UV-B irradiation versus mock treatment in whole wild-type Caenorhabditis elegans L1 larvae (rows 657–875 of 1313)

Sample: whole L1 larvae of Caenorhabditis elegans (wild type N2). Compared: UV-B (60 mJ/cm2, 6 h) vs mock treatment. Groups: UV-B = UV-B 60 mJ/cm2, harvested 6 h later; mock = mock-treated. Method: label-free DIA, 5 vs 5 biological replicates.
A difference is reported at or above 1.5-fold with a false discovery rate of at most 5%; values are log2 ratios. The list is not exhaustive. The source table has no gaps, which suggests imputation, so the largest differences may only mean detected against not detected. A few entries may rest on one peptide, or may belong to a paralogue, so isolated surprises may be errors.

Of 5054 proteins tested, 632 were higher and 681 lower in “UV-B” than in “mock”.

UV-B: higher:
gene	description	log2_ratio
C17B7.2	UPF0376 protein C17B7.2	+1.0
dct-17	DAF-16/FOXO Controlled, germline Tumor affecting	+1.0
C27D6.12	Secreted protein	+1.0
abf-6	ABF-6	+1.0
ttr-27	TransThyretin-Related family domain	+1.0
CELE_F54D11.4	Uncharacterized protein	+1.0
mbf-1	MBF (Multiprotein bridging factor) transcriptional coactivator	+1.0
CELE_M28.8	Protein tweety homolog	+1.0
cel-1	mRNA-capping enzyme	+1.0
spg-20	SPG (Spastic paraplegia)	+1.0
C49C3.4	EGF-like domain-containing protein	+1.0
CELE_F55B11.4	UPAR/Ly6 domain-containing protein	+1.0
CELE_Y54G2A.75	Thioredoxin-like protein	+1.0
CELE_T12D8.5	Secreted protein	+1.0
atl-1	Serine/threonine-protein kinase ATR	+1.0
gem-4	Gon-2 Extragenic Modifier	+1.0
impk-1	Kinase	+1.0
CELE_R10F2.5	Cytochrome P450	+1.0
CELE_R173.3	Carboxylesterase type B domain-containing protein	+1.0
CELE_F30H5.3	BPTI/Kunitz inhibitor domain-containing protein	+1.0
CELE_Y52E8A.3	protein-disulfide reductase	+1.0
nex-3	Annexin	+1.0
CELE_F40F12.7	CBP/p300 homolog	+1.0
nlp-26	Neuropeptide-Like Protein	+1.0
tag-53	Putative protein tag-53	+1.0
CELE_F48G7.5	ShKT domain-containing protein	+0.9
tag-293	ShKT domain-containing protein	+0.9
CELE_F32H5.1	Peptidase C1A papain C-terminal domain-containing protein	+0.9
CELE_D1086.2	T20D4.11-like domain-containing protein	+0.9
pes-4	Patterned Expression Site	+0.9
nex-2	Annexin	+0.9
CELE_M04F3.4	EF-hand domain-containing protein	+0.9
C44E4.4	Lupus La protein	+0.9
CELE_Y38C1AA.9	EGF-like domain-containing protein	+0.9
F15G9.1	Uncharacterized protein F15G9.1	+0.9
CELE_H34I24.2	CUB domain-containing protein	+0.9
CELE_K01D12.9	Secreted protein	+0.9
CELE_H06I04.6	CX domain-containing protein	+0.9
CELE_F42A10.6	MD-2-related lipid-recognition domain-containing protein	+0.9
CELE_F25H5.10	Uncharacterized protein	+0.9
CELE_K11G9.1	Carboxylic ester hydrolase	+0.9
ttr-35	TransThyretin-Related family domain	+0.9
CELE_T11B7.5	Secreted protein	+0.9
smn-1	SMN (Human Survival Motor Neuron gene) homolog	+0.9
npp-11	Nuclear Pore complex Protein	+0.9
C32D5.8	protein-disulfide reductase	+0.9
fbxa-136	F-box A protein	+0.9
CELE_T24B8.3	Prothymosin alpha	+0.9
C29G2.3	DUF5683 domain-containing protein	+0.9
haf-2	HAlF transporter (PGP related)	+0.9
CELE_F18E9.1	ELM2 domain-containing protein	+0.9
CELE_Y65B4BL.1	Domain of unknown function DB domain-containing protein	+0.9
CELE_M04G7.1	ShKT domain-containing protein	+0.9
ttr-51	TransThyretin-Related family domain	+0.9
ipla-2	Intracellular phospholipase A2	+0.9
CELE_K02F3.9	DUF148 domain-containing protein	+0.9
pde-12	PhosphoDiEsterase	+0.9
CELE_R05A10.3	DUF148 domain-containing protein	+0.9
CELE_R13H4.2	Uncharacterized protein	+0.9
pgp-8	P-GlycoProtein related	+0.9
nape-2	N-acyl-phosphatidylethanolamine-hydrolyzing phospholipase D 2	+0.9
vhp-1	Tyrosine-protein phosphatase vhp-1	+0.9
C39E9.11	Proline-rich protein PRCC	+0.9
C54E10.6	Protein MNN4-like	+0.9
CELE_F25E5.2	Uncharacterized protein	+0.9
lin-37	Uncharacterized protein	+0.9
B0222.5	BPTI/Kunitz inhibitor domain-containing protein	+0.9
ttr-37	TransThyretin-Related family domain	+0.9
CELE_F32D1.7	Protein lilliputian	+0.9
C29F9.6	histone acetyltransferase	+0.9
tbca-1	Tubulin-specific chaperone A	+0.9
pqn-24	Prion-like-(Q/N-rich)-domain-bearing protein	+0.9
CELE_T01E8.8	BPTI/Kunitz inhibitor domain-containing protein	+0.9
nxt-1	NTF2-related export protein	+0.9
CELE_F55H12.4	DB domain-containing protein	+0.9
CELE_F59A2.5	L antigen family member 3	+0.9
ttr-32	TransThyretin-Related family domain	+0.9
C06G3.6	ZZ-type domain-containing protein	+0.9
CELE_ZK6.11	CUB_2 domain-containing protein	+0.9
CELE_K08C7.4	Uncharacterized protein	+0.8
C18H7.1	VWFA domain-containing protein	+0.8
rpb-12	RNA Polymerase II (B) subunit	+0.8
C30F2.4	Neuropeptide-Like Protein	+0.8
CELE_R05H10.1	aralkylamine N-acetyltransferase	+0.8
attf-2	AT hook Transcription Factor family	+0.8
CELE_K07A12.1	Nulp1-pending protein	+0.8
suds-3	DUF2040 domain-containing protein	+0.8
CELE_Y46G5A.15	Uncharacterized protein	+0.8
CELE_F20G2.1	DeHydrogenases, Short chain	+0.8
dnj-22	DNaJ domain (Prokaryotic heat shock protein)	+0.8
asp-8	ASpartyl Protease	+0.8
CELE_F55D12.2	CRAL-TRIO domain-containing protein	+0.8
CELE_F26G1.5	Domain of unknown function DB domain-containing protein	+0.8
nape-1	N-acyl-phosphatidylethanolamine-hydrolyzing phospholipase D 1	+0.8
lec-11	Galectin	+0.8
lect-2	Leukocyte cell-derived chemotaxin-2 homolog	+0.8
CELE_K06A9.1	VWFA domain-containing protein	+0.8
spr-2	Suppressor of presenilin-2	+0.8
ccg-1	Conserved Cysteine/Glycine domain protein	+0.8
maph-1.3	Microtubule-Associated Protein Homolog	+0.8
set-26	Histone-lysine N-methyltransferase set-26	+0.8
CELE_F17H10.2	MARVEL domain-containing protein	+0.8
did-2	Doa4-Independent Degradation, homologous to yeast Did2	+0.8
cutl-8	CUTiclin-Like	+0.8
CELE_F18E9.3	Clip domain-containing protein	+0.8
CELE_F15B10.3	BTB domain-containing protein	+0.8
C17H12.4	Carboxylesterase type B domain-containing protein	+0.8
CELE_F53F4.14	Replication stress response regulator SDE2	+0.8
CELE_M02H5.8	30S ribosomal protein S15	+0.8

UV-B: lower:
gene_name	description	log2_ratio
acl-3	ACyLtransferase-like	-1.0
ugt-61	UDP-glucuronosyltransferase	-1.0
rep-1	Rab proteins geranylgeranyltransferase component A 1	-1.0
CELE_K11C4.2	Progestin and adipoQ receptor family member 3-like	-1.0
ppfr-1	Serine/threonine-protein phosphatase 4 regulatory subunit 1	-1.0
rps-20	Ribosomal Protein, Small subunit	-1.0
acs-22	Fatty Acid CoA Synthetase family	-1.0
fmo-5	Flavin-containing monooxygenase	-1.0
ubc-6	UBiquitin Conjugating enzyme	-1.0
ctps-1	CTP synthase	-1.0
lnp-1	Endoplasmic reticulum junction formation protein lunapark-1	-1.0
CELE_R09F10.5	Neuronal small secreted protein	-1.0
CELE_ZK669.5	GTP-binding protein Rheb	-1.0
C39D10.8	DUF4440 domain-containing protein	-1.0
CELE_R151.2	ribose-phosphate diphosphokinase	-1.0
pmt-2	Phosphoethanolamine N-methyltransferase 2	-1.0
cdc-6	Cell Division Cycle related	-1.0
CELE_Y71H2B.5	Aminotran_5 domain-containing protein	-1.0
slc-36.2	SLC (SoLute Carrier) homolog	-1.0
rgs-4	Regulator of G protein Signaling	-1.0
CELE_M01E5.3	RNase NYN domain-containing protein	-0.9
acs-3	Fatty Acid CoA Synthetase family	-0.9
CELE_R186.8	39S ribosomal protein L33, mitochondrial	-0.9
ugt-23	UDP-glucuronosyltransferase	-0.9
CELE_T01H8.2	Serine racemase	-0.9
C53D5.1	FAM69 protein-kinase domain-containing protein	-0.9
gon-2	Transient receptor potential channel	-0.9
dnj-29	DNaJ domain (Prokaryotic heat shock protein)	-0.9
ddx-17	DEAD boX helicase homolog	-0.9
rps-22	Ribosomal Protein, Small subunit	-0.9
CELE_F17H10.1	GPI inositol-deacylase	-0.9
C09G9.1	GtrA-like protein domain-containing protein	-0.9
CELE_F57C2.5	Strictosidine synthase conserved region domain-containing protein	-0.9
CELE_W04E12.7	Nucleoside-diphosphate kinase	-0.9
gei-1	GEX Interacting protein	-0.9
ddx-27	DEAD boX helicase homolog	-0.9
CELE_DH11.2	F-box domain-containing protein	-0.9
CELE_W03D8.8	BAAT/acyl-CoA thioester hydrolase protein	-0.9
asns-2	Asparagine synthetase	-0.9
agt-1	AlkylGuanine DNA alkylTransferase	-0.9
CELE_T20F10.2	Si:ch211-1a19.3	-0.9
CELE_T03G11.6	DREV methyltransferase	-0.9
rpl-34	Ribosomal Protein, Large subunit	-0.9
CELE_Y87G2A.13	Lysosomal cobalamin transporter	-0.9
CELE_Y37E11AM.3	3-dehydrosphinganine reductase	-0.9
C23F12.4	LisH domain-containing protein	-0.9
rps-18	Ribosomal Protein, Small subunit	-0.9
Y39B6A.34	COA8 family protein Y39B6A.34, mitochondrial	-0.9
erh-2	Enhancer of rudimentary homolog 2	-0.9
dnj-11	DNaJ domain (Prokaryotic heat shock protein)	-0.9
CELE_W09C5.1	Ribosome biogenesis protein NSA2 homolog	-0.9
CELE_R04F11.5	Mitochondrial import inner membrane translocase subunit Tim29	-0.9
CELE_ZC416.6	Peptidase M1 leukotriene A4 hydrolase/aminopeptidase C-terminal domain-containing protein	-0.9
oat-1	Multispecific organic anion transporter	-0.9
CELE_T21C9.6	Phosphoenolpyruvate synthase	-0.9
CELE_ZK154.1	Apple domain-containing protein	-0.9
tost-1	Protein tost-1	-0.9
CELE_Y94H6A.12	peptidyl-tRNA hydrolase	-0.9
abts-3	Anion transporter ABTS-3	-0.9
F01G4.6	Phosphate carrier protein, mitochondrial	-0.9
acs-5	Fatty Acid CoA Synthetase family	-0.9
CELE_T10F2.5	Trafficking protein particle complex subunit 2-like protein	-0.9
chaf-2	CHromatin Assembly Factor	-0.9
capg-2	CAP-G condensin subunit	-0.9
CELE_F26E4.2	Tnp_DDE_dom domain-containing protein	-0.9
CELE_H06I04.3	Putative rRNA methyltransferase	-0.9
CELE_Y38C1AA.1	Phospholipid/glycerol acyltransferase domain-containing protein	-0.9
ucp-4	UnCoupling Protein (Mitochondrial substrate carrier)	-0.9
emc-1	EMC Endoplasmic Membrane protein Complex (Yeast EMC) homolog	-0.9
C25F9.4	SNF2 N-terminal domain-containing protein	-0.9
C29H12.2	Sugar phosphate transporter domain-containing protein	-0.9
alkb-8	ALKylated DNA repair protein AlkB homolog	-0.9
nhr-1	Nuclear hormone receptor family member nhr-1	-0.9
trcs-2	TRansport of membrane to Cell Surface	-0.9
acbp-5	Acyl-Coenzyme A Binding Protein	-0.9
tmem-131	Transmembrane protein 131 homolog	-0.9
CELE_F08G12.1	Rab-like protein 6	-0.9
CELE_Y39A3CL.4	TLDc domain-containing protein	-0.9
CELE_F56G4.6	Rod_C domain-containing protein	-0.9
CELE_F43C11.9	Enhanced Nuclear RnaI (RNAi), T. Duchaine	-0.9
CELE_W01D2.1	Ribosomal protein L37	-0.9
pha-1	Pha-1 protein	-0.9
CELE_Y105E8A.3	Proton-coupled zinc antiporter SLC30A5	-0.9
clec-51	C-type LECtin	-0.9
CELE_F10C2.5	alpha-1,2-Mannosidase	-0.9
hpo-5	GPI transamidase component PIG-S	-0.9
nol-6	Nucleolar protein 6	-0.9
mab-31	Male abnormal protein mab-31	-0.9
pab-1	Polyadenylate-binding protein	-0.9
haf-6	HAlF transporter (PGP related)	-0.9
ilys-5	Invertebrate LYSozyme	-0.9
CELE_Y71H2AM.4	NADH dehydrogenase [ubiquinone] 1 subunit C2	-0.9
klp-4	Kinesin-like protein	-0.9
ced-12	Cell death abnormality protein 12	-0.9
CELE_T14B4.1	tRNA/rRNA methyltransferase SpoU type domain-containing protein	-0.9
CELE_F44E7.9	Rab5-interacting protein	-0.9
CELE_ZK1010.2	DUF155 domain-containing protein	-0.9
C53D5.5	Gamma-glutamyltranspeptidase 1	-0.9
CELE_R11D1.12	Neuropeptide-Like Protein	-0.9
hpo-19	NADH-cytochrome b5 reductase	-0.9
CELE_T13H5.8	Lipid scramblase CLPTM1L	-0.9
CELE_M01G5.3	Transmembrane protein 120 homolog	-0.9
CELE_D2023.3	C2 domain-containing protein	-0.8
C18D4.6	Uncharacterized protein	-0.8
abhd-3.1	ABHydrolase Domain containing homolog	-0.8
CELE_Y67D2.4	CP-type G domain-containing protein	-0.8
acl-5	ACyLtransferase-like	-0.8
C26C6.9	GOLD domain-containing protein	-0.8
ckc-1	Choline Kinase C	-0.8
C41D11.3	Cysteine/serine-rich nuclear protein N-terminal domain-containing protein	-0.8